Staphylococcus aureus purD, Phosphoribosylamine--glycine ligase [Q2FZI5]

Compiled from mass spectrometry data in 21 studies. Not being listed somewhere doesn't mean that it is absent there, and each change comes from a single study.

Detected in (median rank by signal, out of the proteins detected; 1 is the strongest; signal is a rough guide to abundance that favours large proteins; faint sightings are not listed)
- cultured cells — no. 430 of 1400 (16 studies, middle half 180 to 690)

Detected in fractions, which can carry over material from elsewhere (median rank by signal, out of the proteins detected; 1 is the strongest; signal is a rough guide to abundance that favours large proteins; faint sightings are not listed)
- cultured cells, cytoplasm — no. 150 of 730 (1 study)

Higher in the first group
- ciprofloxacin-sensitive Staphylococcus aureus (strain NCTC 8325 background); A549 cell infection environment vs TSB medium: 7.5-fold (n=3)
- Staphylococcus aureus USA300 JE2 strains grown in Mueller-Hinton broth; monensin-resistant mutant 1 vs susceptible parent strain: 4.3-fold (n=2)
- Staphylococcus aureus USA300 JE2 strains grown in Mueller-Hinton broth; monensin-resistant mutant 2 vs susceptible parent strain: 2.2-fold (n=2)
- Staphylococcus aureus USA300 JE2 strains grown in Mueller-Hinton broth; monensin-resistant mutant 3 vs susceptible parent strain: 2.1-fold (n=2)
- Staphylococcus aureus USA300 JE2 strains grown in Mueller-Hinton broth; monensin-resistant mutant 4 vs susceptible parent strain: 2.2-fold (n=2)
- Staphylococcus aureus JE2 (MRSA) cultures grown on agar; growth on bovine serum vs growth on BHI: 57-fold (n=5)
- Staphylococcus aureus JE2 (MRSA) cultures grown on agar; growth in milk vs growth on BHI: 5.5-fold (n=5)
- Staphylococcus aureus NCTC 8325 bacteria adhered to 3D-printed Ti-6Al-4V ELI surfaces for 8 h; TiO2 nanotube surface vs plain 3D-printed titanium surface: 3.3-fold (n=3)

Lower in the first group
- culture supernatant of Staphylococcus aureus NCTC 8325 cells; sorafenib (1.5 µM) vs DMSO: 3.3-fold (n=4)
- Staphylococcus aureus strain BPH2760 cultured cells; pooled human serum (2 h) vs RPMI 1640 medium (2 h): 3-fold (n=6)
- Staphylococcus aureus strain BPH2819 cultured cells; pooled human serum (2 h) vs RPMI 1640 medium (2 h): 9.1-fold (n=6)
- S. aureus Newman cultured in TSB; crizotinib (0.5x MIC, 2 h) vs untreated: 1.6-fold (n=3)
- Staphylococcus aureus NCTC 8325 cultures in exponential growth phase; 3.13 µM I16 vs DMSO, exponential phase: 1.9-fold (n=3)
- Staphylococcus aureus NCTC 8325 cultures in stationary growth phase; 3.13 µM I16 vs DMSO, stationary phase: 3.9-fold (n=3)
- Staphylococcus aureus USA300 LAC wild-type cells grown in TSB; 500 µM 2,2-dipyridyl (6 h) vs untreated: 3.2-fold (n=3)
- Staphylococcus aureus JE2 (MRSA) cultures grown on agar; growth in milk vs growth on bovine serum: 9.6-fold (n=5)